Title: Chaetomium thermophilum uridine/cytidine kinase (CTHT_0039360) [G0S493]

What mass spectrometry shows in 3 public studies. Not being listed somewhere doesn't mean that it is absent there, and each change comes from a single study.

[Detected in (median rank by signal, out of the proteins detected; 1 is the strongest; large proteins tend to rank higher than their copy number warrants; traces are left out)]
- cultured cells	no. 2400 of 5000 (1 study)
- mycelium	no. 2400 of 3700 (1 study)

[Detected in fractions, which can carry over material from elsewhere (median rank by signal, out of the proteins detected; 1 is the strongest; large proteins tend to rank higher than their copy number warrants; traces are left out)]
- cultured cells, high-molecular-weight SEC fractions	no. 270 of 3000 (1 study)